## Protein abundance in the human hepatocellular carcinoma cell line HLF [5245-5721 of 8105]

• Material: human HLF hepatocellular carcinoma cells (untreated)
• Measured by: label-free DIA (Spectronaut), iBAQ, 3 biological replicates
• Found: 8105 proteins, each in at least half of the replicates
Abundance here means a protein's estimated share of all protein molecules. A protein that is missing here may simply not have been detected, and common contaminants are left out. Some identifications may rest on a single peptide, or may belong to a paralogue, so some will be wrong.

rank	gene	protein_name	amount (ppm)
5245	PHKB	Phosphorylase b kinase regulatory subunit beta	4
5246	AVL9	Late secretory pathway protein AVL9 homolog	4
5247	CAPN5	Calpain-5	4
5248	MICA	MHC class I polypeptide-related sequence A	4
5249	TOX3	TOX high mobility group box family member 3	4
5250	WIPI2	WD repeat domain phosphoinositide-interacting protein 2	4
5251	AGRN	Agrin	4
5252	GTF2H1	General transcription factor IIH subunit 1	4
5253	DCAF1	DDB1- and CUL4-associated factor 1	4
5254	FDX2	Ferredoxin-2, mitochondrial	4
5255	WWC1	Protein KIBRA	4
5256	TADA1	Transcriptional adapter 1	4
5257	MED10	Mediator of RNA polymerase II transcription subunit 10	4
5258	IRF2	Interferon regulatory factor 2	4
5259	SLC25A16	Solute carrier family 25 member 16	4
5260	TAF10	Transcription initiation factor TFIID subunit 10	4
5261	SHB	SH2 domain-containing adapter protein B	3.9
5262	GRPEL2	GrpE protein homolog 2, mitochondrial	3.9
5263	OPHN1	Oligophrenin-1	3.9
5264	MICU1	Calcium uptake protein 1, mitochondrial	3.9
5265	ALAS1	5-aminolevulinate synthase, non-specific, mitochondrial	3.9
5266	CNOT8	CCR4-NOT transcription complex subunit 8	3.9
5267	TGS1	Trimethylguanosine synthase	3.9
5268	ASB9	Ankyrin repeat and SOCS box protein 9	3.9
5269	OSBPL3	Oxysterol-binding protein-related protein 3	3.9
5270	RAPH1	Ras-associated and pleckstrin homology domains-containing protein 1	3.9
5271	HTT	Huntingtin	3.9
5272	TTC38	Tetratricopeptide repeat protein 38	3.9
5273	SEC22A	Vesicle-trafficking protein SEC22a	3.9
5274	PLEKHF2	Pleckstrin homology domain-containing family F member 2	3.9
5275	CBLL1	E3 ubiquitin-protein ligase Hakai	3.9
5276	SEPHS2	Selenide, water dikinase 2	3.9
5277	BECN1	Beclin-1	3.9
5278	GTF2H4	General transcription factor IIH subunit 4	3.9
5279	CLMN	Calmin	3.9
5280	NUDT12	NAD-capped RNA hydrolase NUDT12	3.9
5281	DUSP22	Dual specificity protein phosphatase 22	3.9
5282	MED31	Mediator of RNA polymerase II transcription subunit 31	3.9
5283	TAF8	Transcription initiation factor TFIID subunit 8	3.9
5284	PTP4A2	Protein tyrosine phosphatase type IVA 2	3.9
5285	SH3RF1	E3 ubiquitin-protein ligase SH3RF1	3.9
5286	AIFM2	Ferroptosis suppressor protein 1	3.9
5287	CUEDC1	CUE domain-containing protein 1	3.9
5288	TXNL4A	Thioredoxin-like protein 4A	3.9
5289	AMDHD1	Probable imidazolonepropionase	3.9
5290	CASKIN2	Caskin-2	3.9
5291	DIAPH3	Protein diaphanous homolog 3	3.9
5292	TOR4A	Torsin-4A	3.9
5293	FSD1	Fibronectin type III and SPRY domain-containing protein 1	3.9
5294	TMEM126B	Complex I assembly factor TMEM126B, mitochondrial	3.9
5295	ECT2	Protein ECT2	3.9
5296	LZTR1	Leucine-zipper-like transcriptional regulator 1	3.9
5297	RMC1	Regulator of MON1-CCZ1 complex	3.9
5298	ARHGEF40	Rho guanine nucleotide exchange factor 40	3.9
5299	FKRP	Ribitol 5-phosphate transferase FKRP	3.9
5300	PKMYT1	Membrane-associated tyrosine- and threonine-specific cdc2-inhibitory kinase	3.9
5301	PCDHB2	Protocadherin beta-2	3.9
5302	VTI1A	Vesicle transport through interaction with t-SNAREs homolog 1A	3.8
5303	GTPBP6	Putative GTP-binding protein 6	3.8
5304	POMGNT1	Protein O-linked-mannose beta-1,2-N-acetylglucosaminyltransferase 1	3.8
5305	CASP9	Caspase-9	3.8
5306	RETREG2	Reticulophagy regulator 2	3.8
5307	MPP2	MAGUK p55 subfamily member 2	3.8
5308	EHMT1	Histone-lysine N-methyltransferase EHMT1	3.8
5309	ABHD3	Phospholipase ABHD3	3.8
5310	RIGI	Antiviral innate immune response receptor RIG-I	3.8
5311	OSGEPL1	tRNA N6-adenosine threonylcarbamoyltransferase, mitochondrial	3.8
5312	USP3	Ubiquitin carboxyl-terminal hydrolase 3	3.8
5313	MACROH2A2	Core histone macro-H2A.2	3.8
5314	MAPT	Microtubule-associated protein tau	3.8
5315	RPUSD2	Pseudouridylate synthase RPUSD2	3.8
5316	IRAK4	Interleukin-1 receptor-associated kinase 4	3.8
5317	CKAP2	Cytoskeleton-associated protein 2	3.8
5318	HCFC2	Host cell factor 2	3.8
5319	EXT1	Exostosin-1	3.8
5320	GPAT3	Glycerol-3-phosphate acyltransferase 3	3.8
5321	NKAPD1	Uncharacterized protein NKAPD1	3.8
5322	ANKRD54	Ankyrin repeat domain-containing protein 54	3.8
5323	GATAD1	GATA zinc finger domain-containing protein 1	3.8
5324	HAUS3	HAUS augmin-like complex subunit 3	3.8
5325	MYLK	Myosin light chain kinase, smooth muscle	3.8
5326	MCEE	Methylmalonyl-CoA epimerase, mitochondrial	3.8
5327	TIPIN	TIMELESS-interacting protein	3.8
5328	IP6K1	Inositol hexakisphosphate kinase 1	3.8
5329	FLVCR1	Choline/ethanolamine transporter FLVCR1	3.8
5330	CHKA	Choline kinase alpha	3.8
5331	DGKA	Diacylglycerol kinase alpha	3.8
5332	SIRT2	NAD-dependent protein deacetylase sirtuin-2	3.8
5333	SAP30	Histone deacetylase complex subunit SAP30	3.8
5334	PAIP2	Polyadenylate-binding protein-interacting protein 2	3.8
5335	MBNL2	Muscleblind-like protein 2	3.8
5336	UQCC5	Ubiquinol-cytochrome c reductase complex assembly factor 5	3.8
5337	ZNRF2	E3 ubiquitin-protein ligase ZNRF2	3.8
5338	CNTNAP1	Contactin-associated protein 1	3.8
5339	FAM120B	Constitutive coactivator of peroxisome proliferator-activated receptor gamma	3.8
5340	CEP85	Centrosomal protein of 85 kDa	3.8
5341	GRB14	Growth factor receptor-bound protein 14	3.8
5342	ARL14EP	ARL14 effector protein	3.8
5343	PIGG	GPI ethanolamine phosphate transferase 2, catalytic subunit	3.8
5344	CRCP	DNA-directed RNA polymerase III subunit RPC9	3.8
5345	CREG1	Protein CREG1	3.8
5346	R3HCC1	R3H and coiled-coil domain-containing protein 1	3.8
5347	GPC6	Glypican-6	3.7
5348	MARS2	Methionine--tRNA ligase, mitochondrial	3.7
5349	CKAP2L	Cytoskeleton-associated protein 2-like	3.7
5350	SCARF2	Scavenger receptor class F member 2	3.7
5351	ZC3H13	Zinc finger CCCH domain-containing protein 13	3.7
5352	CLN6	Ceroid-lipofuscinosis neuronal protein 6	3.7
5353	SMIM13	Small integral membrane protein 13	3.7
5354	COMMD7	COMM domain-containing protein 7	3.7
5355	CEACAM7	Cell adhesion molecule CEACAM7	3.7
5356	OSBPL10	Oxysterol-binding protein-related protein 10	3.7
5357	ARID1B	AT-rich interactive domain-containing protein 1B	3.7
5358	PAAT	ATPase PAAT	3.7
5359	ATP8B1	Phospholipid-transporting ATPase IC	3.7
5360	SH3D19	SH3 domain-containing protein 19	3.7
5361	SERPINF1	Pigment epithelium-derived factor	3.7
5362	KIAA1217	Sickle tail protein homolog	3.7
5363	CDPF1	Cysteine-rich DPF motif domain-containing protein 1	3.7
5364	NPRL3	GATOR1 complex protein NPRL3	3.7
5365	XYLB	Xylulose kinase	3.7
5366	TMEM9	Proton-transporting V-type ATPase complex assembly regulator TMEM9	3.7
5367	SCOC	Short coiled-coil protein	3.7
5368	SLU7	Pre-mRNA-splicing factor SLU7	3.7
5369	TMT1B	Thiol S-methyltransferase TMT1B	3.7
5370	PGGT1B	Geranylgeranyl transferase type-1 subunit beta	3.7
5371	PRKAG2	5'-AMP-activated protein kinase subunit gamma-2	3.7
5372	PCF11	Pre-mRNA cleavage complex 2 protein Pcf11	3.7
5373	COL1A2	Collagen alpha-2(I) chain	3.7
5374	SMARCA4	SWI/SNF-related matrix-associated actin-dependent regulator of chromatin subfamily A member 4	3.7
5375	CNOT4	CCR4-NOT transcription complex subunit 4	3.7
5376	PDSS2	All trans-polyprenyl-diphosphate synthase PDSS2	3.6
5377	RAB28	Ras-related protein Rab-28	3.6
5378	AGPAT4	1-acyl-sn-glycerol-3-phosphate acyltransferase delta	3.6
5379	ANAPC2	Anaphase-promoting complex subunit 2	3.6
5380	SUFU	Suppressor of fused homolog	3.6
5381	IFIT1	Antiviral innate immune response effector IFIT1	3.6
5382	USP32	Ubiquitin carboxyl-terminal hydrolase 32	3.6
5383	FNBP1	Formin-binding protein 1	3.6
5384	DGUOK	Deoxyguanosine kinase, mitochondrial	3.6
5385	SYDE1	Rho GTPase-activating protein SYDE1	3.6
5386	DCAKD	Dephospho-CoA kinase domain-containing protein	3.6
5387	ZFP91	E3 ubiquitin-protein ligase ZFP91	3.6
5388	MLLT11	Protein AF1q	3.6
5389	AKT3	RAC-gamma serine/threonine-protein kinase	3.6
5390	FADS3	Fatty acid desaturase 3	3.6
5391	ATRX	Transcriptional regulator ATRX	3.6
5392	MITD1	MIT domain-containing protein 1	3.6
5393	VPS37B	Vacuolar protein sorting-associated protein 37B	3.6
5394	PLXNA1	Plexin-A1	3.6
5395	TPRN	Taperin	3.6
5396	ZBTB10	Zinc finger and BTB domain-containing protein 10	3.6
5397	ATG13	Autophagy-related protein 13	3.6
5398	PTAR1	Protein prenyltransferase alpha subunit repeat-containing protein 1	3.6
5399	MGARP	Protein MGARP	3.6
5400	TBC1D24	TBC1 domain family member 24	3.6
5401	PTS	6-pyruvoyl tetrahydrobiopterin synthase	3.6
5402	PRKAB2	5'-AMP-activated protein kinase subunit beta-2	3.6
5403	RUFY3	Protein RUFY3	3.6
5404	NCOA3	Nuclear receptor coactivator 3	3.6
5405	MANBAL	Protein MANBAL	3.6
5406	PEX19	Peroxisomal biogenesis factor 19	3.6
5407	FIGNL1	Fidgetin-like protein 1	3.6
5408	SMG7	Nonsense-mediated mRNA decay factor SMG7	3.6
5409	SMIM10L1	Small integral membrane protein 10-like protein 1	3.5
5410	GUF1	Translation factor GUF1, mitochondrial	3.5
5411	IKBKB	Inhibitor of nuclear factor kappa-B kinase subunit beta	3.5
5412	COL12A1	Collagen alpha-1(XII) chain	3.5
5413	CTCF	Transcriptional repressor CTCF	3.5
5414	ARB2A	Cotranscriptional regulator ARB2A	3.5
5415	GMEB2	Glucocorticoid modulatory element-binding protein 2	3.5
5416	YAE1	Protein YAE1 homolog	3.5
5417	TXNRD2	Thioredoxin reductase 2, mitochondrial	3.5
5418	FBXO28	F-box only protein 28	3.5
5419	BUB1	Mitotic checkpoint serine/threonine-protein kinase BUB1	3.5
5420	TRUB2	Pseudouridylate synthase TRUB2, mitochondrial	3.5
5421	FLYWCH1	FLYWCH-type zinc finger-containing protein 1	3.5
5422	KIF18B	Kinesin-like protein KIF18B	3.5
5423	MAGEB10	Melanoma-associated antigen B10	3.5
5424	DPAGT1	UDP-N-acetylglucosamine--dolichyl-phosphate N-acetylglucosaminephosphotransferase	3.5
5425	TAOK2	Serine/threonine-protein kinase TAO2	3.5
5426	METTL2B	tRNA N(3)-cytidine methyltransferase METTL2B	3.5
5427	C12orf57	Protein C10	3.5
5428	ZCCHC4	rRNA N(6)-adenosine-methyltransferase ZCCHC4	3.5
5429	SNX11	Sorting nexin-11	3.5
5430	BORCS7	BLOC-1-related complex subunit 7	3.5
5431	ZYG11B	Protein zyg-11 homolog B	3.5
5432	MID1IP1	Mid1-interacting protein 1	3.5
5433	PTEN	Phosphatidylinositol 3,4,5-trisphosphate 3-phosphatase and dual-specificity protein phosphatase PTEN	3.5
5434	CUL7	Cullin-7	3.5
5435	KCNMA1	Calcium-activated potassium channel subunit alpha-1	3.5
5436	INTS6	Integrator complex subunit 6	3.5
5437	OSCP1	Protein OSCP1	3.5
5438	DNAJB14	DnaJ homolog subfamily B member 14	3.5
5439	GLCCI1	Glucocorticoid-induced transcript 1 protein	3.5
5440	SMG1	Serine/threonine-protein kinase SMG1	3.5
5441	PARL	Presenilin-associated rhomboid-like protein, mitochondrial	3.5
5442	SMIM26	Small integral membrane protein 26	3.5
5443	ENPEP	Glutamyl aminopeptidase	3.5
5444	CENPQ	Centromere protein Q	3.5
5445	DDX31	ATP-dependent DNA helicase DDX31	3.5
5446	FN1	Fibronectin	3.5
5447	HAUS2	HAUS augmin-like complex subunit 2	3.5
5448	AP3B2	AP-3 complex subunit beta-2	3.5
5449	FAM111A	Serine protease FAM111A	3.5
5450	ANKRD17	Ankyrin repeat domain-containing protein 17	3.5
5451	ASAP1	Arf-GAP with SH3 domain, ANK repeat and PH domain-containing protein 1	3.5
5452	TRMU	Mitochondrial tRNA-specific 2-thiouridylase 1	3.4
5453	ARL6	ADP-ribosylation factor-like protein 6	3.4
5454	CREBBP	CREB-binding protein	3.4
5455	USP25	Ubiquitin carboxyl-terminal hydrolase 25	3.4
5456	SNX18	Sorting nexin-18	3.4
5457	ARG1	Arginase-1	3.4
5458	CAMKK2	Calcium/calmodulin-dependent protein kinase kinase 2	3.4
5459	METTL15	12S rRNA N(4)-cytidine methyltransferase METTL15	3.4
5460	PTCD1	Pentatricopeptide repeat-containing protein 1, mitochondrial	3.4
5461	PBRM1	Protein polybromo-1	3.4
5462	PRPF39	Pre-mRNA-processing factor 39	3.4
5463	LIX1L	LIX1-like protein	3.4
5464	BICD1	Protein bicaudal D homolog 1	3.4
5465	IFRD2	Interferon-related developmental regulator 2	3.4
5466	SLC25A19	Mitochondrial thiamine pyrophosphate carrier	3.4
5467	SKP2	S-phase kinase-associated protein 2	3.4
5468	CUX1	Protein CASP	3.4
5469	EP400	E1A-binding protein p400	3.4
5470	TTC28	Tetratricopeptide repeat protein 28	3.4
5471	PDZD8	PDZ domain-containing protein 8	3.4
5472	EDEM3	ER degradation-enhancing alpha-mannosidase-like protein 3	3.4
5473	USP19	Ubiquitin carboxyl-terminal hydrolase 19	3.4
5474	TDRD3	Tudor domain-containing protein 3	3.4
5475	NADSYN1	Glutamine-dependent NAD(+) synthetase	3.4
5476	MFGE8	Lactadherin	3.4
5477	COG3	Conserved oligomeric Golgi complex subunit 3	3.4
5478	KIFC3	Kinesin-like protein KIFC3	3.4
5479	RXRA	Retinoic acid receptor RXR-alpha	3.4
5480	SHFL	Shiftless antiviral inhibitor of ribosomal frameshifting protein	3.4
5481	GTF2H5	General transcription factor IIH subunit 5	3.4
5482	EXOC6B	Exocyst complex component 6B	3.4
5483	ACTMAP	Actin maturation protease	3.4
5484	VPS13C	Intermembrane lipid transfer protein VPS13C	3.4
5485	GDE1	Glycerophosphodiester phosphodiesterase 1	3.4
5486	SNX21	Sorting nexin-21	3.4
5487	DNAH8	Dynein axonemal heavy chain 8	3.4
5488	ZNF384	Zinc finger protein 384	3.4
5489	THEM4	Acyl-coenzyme A thioesterase THEM4	3.4
5490	ACSF2	Medium-chain acyl-CoA ligase ACSF2, mitochondrial	3.3
5491	NABP1	SOSS complex subunit B2	3.3
5492	PIP4K2B	Phosphatidylinositol 5-phosphate 4-kinase type-2 beta	3.3
5493	LRRC1	Leucine-rich repeat-containing protein 1	3.3
5494	NFIA	Nuclear factor 1 A-type	3.3
5495	BAG4	BAG family molecular chaperone regulator 4	3.3
5496	UQCC4	Ubiquinol-cytochrome c reductase complex assembly factor 4	3.3
5497	PSEN1	Presenilin-1	3.3
5498	BPTF	Nucleosome-remodeling factor subunit BPTF	3.3
5499	CEP97	Centrosomal protein of 97 kDa	3.3
5500	ANAPC4	Anaphase-promoting complex subunit 4	3.3
5501	PARG	Poly(ADP-ribose) glycohydrolase	3.3
5502	SPINDOC	Spindlin interactor and repressor of chromatin-binding protein	3.3
5503	DCAF11	DDB1- and CUL4-associated factor 11	3.3
5504	MED12	Mediator of RNA polymerase II transcription subunit 12	3.3
5505	UBP1	Upstream-binding protein 1	3.3
5506	DVL1	Segment polarity protein dishevelled homolog DVL-1	3.3
5507	WDR83	WD repeat domain-containing protein 83	3.3
5508	EEFSEC	Selenocysteine-specific elongation factor	3.3
5509	LIN9	Protein lin-9 homolog	3.3
5510	SESTD1	SEC14 domain and spectrin repeat-containing protein 1	3.3
5511	TNS2	Tensin-2	3.3
5512	PLEKHG2	Pleckstrin homology domain-containing family G member 2	3.3
5513	VLDLR	Very low-density lipoprotein receptor	3.3
5514	CENPT	Centromere protein T	3.3
5515	DPH1	2-(3-amino-3-carboxypropyl)histidine synthase subunit 1	3.3
5516	CAMKK1	Calcium/calmodulin-dependent protein kinase kinase 1	3.3
5517	RIPK4	Receptor-interacting serine/threonine-protein kinase 4	3.3
5518	TAF5	Transcription initiation factor TFIID subunit 5	3.3
5519	FIZ1	Flt3-interacting zinc finger protein 1	3.3
5520	APTX	Aprataxin	3.3
5521	CAMSAP1	Calmodulin-regulated spectrin-associated protein 1	3.3
5522	ARSB	Arylsulfatase B	3.3
5523	PEX13	Peroxisomal membrane protein PEX13	3.3
5524	UGGT2	UDP-glucose:glycoprotein glucosyltransferase 2	3.3
5525	CDC25B	M-phase inducer phosphatase 2	3.3
5526	ERMP1	Endoplasmic reticulum metallopeptidase 1	3.3
5527	KLHL22	Kelch-like protein 22	3.3
5528	RAB4B	Ras-related protein Rab-4B	3.3
5529	MAP3K2	Mitogen-activated protein kinase kinase kinase 2	3.3
5530	MICB	MHC class I polypeptide-related sequence B	3.3
5531	GALNT10	Polypeptide N-acetylgalactosaminyltransferase 10	3.3
5532	PUS3	tRNA pseudouridine(38/39) synthase	3.3
5533	CYTH1	Cytohesin-1	3.3
5534	PCBD2	Pterin-4-alpha-carbinolamine dehydratase 2	3.3
5535	FAM76B	Protein FAM76B	3.3
5536	BTN2A1	Butyrophilin subfamily 2 member A1	3.3
5537	FARP2	FERM, ARHGEF and pleckstrin domain-containing protein 2	3.3
5538	NTAN1	Protein N-terminal asparagine amidohydrolase	3.3
5539	RALGAPB	Ral GTPase-activating protein subunit beta	3.3
5540	NLRP2	NACHT, LRR and PYD domains-containing protein 2	3.3
5541	IL16	Pro-interleukin-16	3.3
5542	POLR3E	DNA-directed RNA polymerase III subunit RPC5	3.3
5543	MAPK10	Mitogen-activated protein kinase 10	3.3
5544	AKAP13	A-kinase anchor protein 13	3.3
5545	NR2F1	COUP transcription factor 1	3.3
5546	DAPK1	Death-associated protein kinase 1	3.3
5547	TNFRSF10B	Tumor necrosis factor receptor superfamily member 10B	3.3
5548	MPDZ	Multiple PDZ domain protein	3.2
5549	SETD1A	Histone-lysine N-methyltransferase SETD1A	3.2
5550	ILRUN	Protein ILRUN	3.2
5551	VANGL1	Vang-like protein 1	3.2
5552	MEN1	Menin	3.2
5553	TADA2B	Transcriptional adapter 2-beta	3.2
5554	FBLN1	Fibulin-1	3.2
5555	PCDH7	Protocadherin-7	3.2
5556	PPTC7	Protein phosphatase PTC7 homolog	3.2
5557	SLMAP	Sarcolemmal membrane-associated protein	3.2
5558	PTPRK	Receptor-type tyrosine-protein phosphatase kappa	3.2
5559	LRRK1	Leucine-rich repeat serine/threonine-protein kinase 1	3.2
5560	PFKFB2	6-phosphofructo-2-kinase/fructose-2,6-bisphosphatase 2	3.2
5561	CYP27A1	Sterol 26-hydroxylase, mitochondrial	3.2
5562	COG2	Conserved oligomeric Golgi complex subunit 2	3.2
5563	ACSM2B	Acyl-coenzyme A synthetase ACSM2B, mitochondrial	3.2
5564	ACTR8	Actin-related protein 8	3.2
5565	MACO1	Macoilin	3.2
5566	SLC35F6	Solute carrier family 35 member F6	3.2
5567	VPS50	Syndetin	3.2
5568	YOD1	Ubiquitin thioesterase OTU1	3.2
5569	RNF7	RING-box protein 2	3.2
5570	ABCA6	ATP-binding cassette sub-family A member 6	3.2
5571	IFI44	Interferon-induced protein 44	3.2
5572	PRRC2B	Protein PRRC2B	3.2
5573	ARHGAP5	Rho GTPase-activating protein 5	3.2
5574	ZNF740	Zinc finger protein 740	3.2
5575	SGSH	N-sulphoglucosamine sulphohydrolase	3.2
5576	EXOC6	Exocyst complex component 6	3.2
5577	DZIP1	Cilium assembly protein DZIP1	3.2
5578	RFLNB	Refilin-B	3.2
5579	TONSL	Tonsoku-like protein	3.2
5580	RALGPS2	Ras-specific guanine nucleotide-releasing factor RalGPS2	3.2
5581	PHIP	PH-interacting protein	3.2
5582	ZEB2	Zinc finger E-box-binding homeobox 2	3.2
5583	SDHD	Succinate dehydrogenase [ubiquinone] cytochrome b small subunit, mitochondrial	3.2
5584	KIDINS220	Kinase D-interacting substrate of 220 kDa	3.2
5585	EIF2AK4	eIF-2-alpha kinase GCN2	3.1
5586	SFXN4	Sideroflexin-4	3.1
5587	OXSM	3-oxoacyl-[acyl-carrier-protein] synthase, mitochondrial	3.1
5588	PHF1	PHD finger protein 1	3.1
5589	GPATCH8	G patch domain-containing protein 8	3.1
5590	MGRN1	E3 ubiquitin-protein ligase MGRN1	3.1
5591	CDK5RAP2	CDK5 regulatory subunit-associated protein 2	3.1
5592	MTFR1	Mitochondrial fission regulator 1	3.1
5593	CAMK2B	Calcium/calmodulin-dependent protein kinase type II subunit beta	3.1
5594	SMG5	Nonsense-mediated mRNA decay factor SMG5	3.1
5595	TDRP	Testis development-related protein	3.1
5596	STC2	Stanniocalcin-2	3.1
5597	RAB11FIP1	Rab11 family-interacting protein 1	3.1
5598	BSCL2	Seipin	3.1
5599	ELP6	Elongator complex protein 6	3.1
5600	AMACR	Alpha-methylacyl-CoA racemase	3.1
5601	SNX7	Sorting nexin-7	3.1
5602	NTHL1	Endonuclease III-like protein 1	3.1
5603	CEP135	Centrosomal protein of 135 kDa	3.1
5604	LRCH1	Leucine-rich repeat and calponin homology domain-containing protein 1	3.1
5605	C8orf34	Uncharacterized protein C8orf34	3.1
5606	UBR2	E3 ubiquitin-protein ligase UBR2	3.1
5607	C5orf22	UPF0489 protein C5orf22	3.1
5608	PNISR	Arginine/serine-rich protein PNISR	3.1
5609	NEPRO	Nucleolus and neural progenitor protein	3.1
5610	MTM1	Myotubularin	3.1
5611	STAG1	Cohesin subunit SA-1	3.1
5612	B3GALT6	Beta-1,3-galactosyltransferase 6	3.1
5613	HNF1A	Hepatocyte nuclear factor 1-alpha	3.1
5614	TXNL4B	Thioredoxin-like protein 4B	3.1
5615	DNLZ	DNL-type zinc finger protein	3.1
5616	FBXL12	F-box/LRR-repeat protein 12	3.1
5617	GXYLT1	Glucoside xylosyltransferase 1	3.1
5618	MON1B	Vacuolar fusion protein MON1 homolog B	3.1
5619	RXRB	Retinoic acid receptor RXR-beta	3.1
5620	COA1	Cytochrome c oxidase assembly factor 1 homolog	3.1
5621	ZFP36L2	mRNA decay activator protein ZFP36L2	3
5622	MSI1	RNA-binding protein Musashi homolog 1	3
5623	SDSL	Serine dehydratase-like	3
5624	THADA	tRNA (32-2'-O)-methyltransferase regulator THADA	3
5625	SIPA1L3	Signal-induced proliferation-associated 1-like protein 3	3
5626	DDHD2	Triacylglycerol hydrolase DDHD2	3
5627	USH1C	Harmonin	3
5628	CAMK1D	Calcium/calmodulin-dependent protein kinase type 1D	3
5629	KLHL21	Kelch-like protein 21	3
5630	RNF14	E3 ubiquitin-protein ligase RNF14	3
5631	PLA2G4A	Cytosolic phospholipase A2	3
5632	ARHGAP24	Rho GTPase-activating protein 24	3
5633	ZCCHC17	Zinc finger CCHC domain-containing protein 17	3
5634	FNTB	Protein farnesyltransferase subunit beta	3
5635	CERS5	Ceramide synthase 5	3
5636	HUS1	Checkpoint protein HUS1	3
5637	RBM23	Probable RNA-binding protein 23	3
5638	NT5DC2	5'-nucleotidase domain-containing protein 2	3
5639	PPP6R2	Serine/threonine-protein phosphatase 6 regulatory subunit 2	3
5640	SEC16B	Protein transport protein Sec16B	3
5641	KLHL7	Kelch-like protein 7	3
5642	PHKA2	Phosphorylase b kinase regulatory subunit alpha, liver isoform	3
5643	LETMD1	LETM1 domain-containing protein 1	3
5644	CMTM4	CKLF-like MARVEL transmembrane domain-containing protein 4	3
5645	SLC4A4	Electrogenic sodium bicarbonate cotransporter 1	3
5646	NCAPH2	Condensin-2 complex subunit H2	3
5647	NEK3	Serine/threonine-protein kinase Nek3	3
5648	TMEM179B	Transmembrane protein 179B	3
5649	RPP14	Ribonuclease P protein subunit p14	3
5650	RDH10	Retinol dehydrogenase 10	3
5651	CIZ1	Cip1-interacting zinc finger protein	3
5652	SIRT3	NAD-dependent protein deacetylase sirtuin-3, mitochondrial	3
5653	EXD2	Exonuclease 3'-5' domain-containing protein 2	3
5654	SERINC1	Serine incorporator 1	3
5655	VPS41	Vacuolar protein sorting-associated protein 41 homolog	3
5656	SRCAP	Helicase SRCAP	3
5657	VPS39	Vam6/Vps39-like protein	2.9
5658	SRGAP1	SLIT-ROBO Rho GTPase-activating protein 1	2.9
5659	CLN5	Bis(monoacylglycero)phosphate synthase CLN5	2.9
5660	ITPK1	Inositol-tetrakisphosphate 1-kinase	2.9
5661	RELB	Transcription factor RelB	2.9
5662	PPT2	Lysosomal thioesterase PPT2	2.9
5663	NSUN6	tRNA (cytosine(72)-C(5))-methyltransferase NSUN6	2.9
5664	ZFAND3	AN1-type zinc finger protein 3	2.9
5665	ALG11	GDP-Man:Man(3)GlcNAc(2)-PP-Dol alpha-1,2-mannosyltransferase	2.9
5666	ETV3	ETS translocation variant 3	2.9
5667	MED22	Mediator of RNA polymerase II transcription subunit 22	2.9
5668	NDUFAF5	Arginine-hydroxylase NDUFAF5, mitochondrial	2.9
5669	ZDHHC20	Palmitoyltransferase ZDHHC20	2.9
5670	MED19	Mediator of RNA polymerase II transcription subunit 19	2.9
5671	CSNK1E	Casein kinase I isoform epsilon	2.9
5672	ABCB8	Mitochondrial potassium channel ATP-binding subunit	2.9
5673	GORASP1	Golgi reassembly-stacking protein 1	2.9
5674	HNRNPCL1	Heterogeneous nuclear ribonucleoprotein C-like 1	2.9
5675	PHF8	Histone lysine demethylase PHF8	2.9
5676	PI4K2B	Phosphatidylinositol 4-kinase type 2-beta	2.9
5677	NFKBIA	NF-kappa-B inhibitor alpha	2.9
5678	APBB2	Amyloid beta precursor protein binding family B member 2	2.9
5679	FARS2	Phenylalanine--tRNA ligase, mitochondrial	2.9
5680	TLE5	TLE family member 5	2.9
5681	URB1	Nucleolar pre-ribosomal-associated protein 1	2.9
5682	MCL1	Induced myeloid leukemia cell differentiation protein Mcl-1	2.9
5683	GPAT4	Glycerol-3-phosphate acyltransferase 4	2.9
5684	METTL21A	Protein N-lysine methyltransferase METTL21A	2.9
5685	ZMYM4	Zinc finger MYM-type protein 4	2.9
5686	SULF1	Extracellular sulfatase Sulf-1	2.9
5687	TBC1D22B	TBC1 domain family member 22B	2.9
5688	SETDB2	Histone-lysine N-methyltransferase SETDB2	2.9
5689	C18orf21	UPF0711 protein C18orf21	2.9
5690	C1GALT1C1	C1GALT1-specific chaperone 1	2.9
5691	RAB6C	Ras-related protein Rab-6C	2.9
5692	TAX1BP1	Tax1-binding protein 1	2.9
5693	KHNYN	Protein KHNYN	2.9
5694	TTC13	Tetratricopeptide repeat protein 13	2.9
5695	MCCC1	Methylcrotonoyl-CoA carboxylase subunit alpha, mitochondrial	2.9
5696	SFXN2	Sideroflexin-2	2.9
5697	Mgu	Uroporphyrinogen-III synthase	2.9
5698	UMAD1	UBAP1-MVB12-associated (UMA)-domain containing protein 1	2.9
5699	UCK1	Uridine-cytidine kinase 1	2.9
5700	C1orf174	UPF0688 protein C1orf174	2.9
5701	RANGRF	Ran guanine nucleotide release factor	2.9
5702	PACC1	Proton-activated chloride channel	2.9
5703	NHS	Actin remodeling regulator NHS	2.9
5704	C9orf50	Uncharacterized protein C9orf50	2.9
5705	CLYBL	Citramalyl-CoA lyase, mitochondrial	2.9
5706	ZNFX1	NFX1-type zinc finger-containing protein 1	2.8
5707	CENPK	Centromere protein K	2.8
5708	ESCO2	N-acetyltransferase ESCO2	2.8
5709	MTMR14	Phosphatidylinositol-3,5-bisphosphate 3-phosphatase MTMR14	2.8
5710	TOP3B	DNA topoisomerase 3-beta-1	2.8
5711	PLEKHO2	Pleckstrin homology domain-containing family O member 2	2.8
5712	ATF6	Cyclic AMP-dependent transcription factor ATF-6 alpha	2.8
5713	DSP	Desmoplakin	2.8
5714	TATDN3	Deoxyribonuclease TATDN3	2.8
5715	PRKACB	cAMP-dependent protein kinase catalytic subunit beta	2.8
5716	RGL2	Ral guanine nucleotide dissociation stimulator-like 2	2.8
5717	ITGAE	Integrin alpha-E	2.8
5718	ATP6V0A2	V-type proton ATPase 116 kDa subunit a 2	2.8
5719	GLYCTK	Glycerate kinase	2.8
5720	GDPD1	Lysophospholipase D GDPD1	2.8
5721	DCP1B	mRNA-decapping enzyme 1B	2.8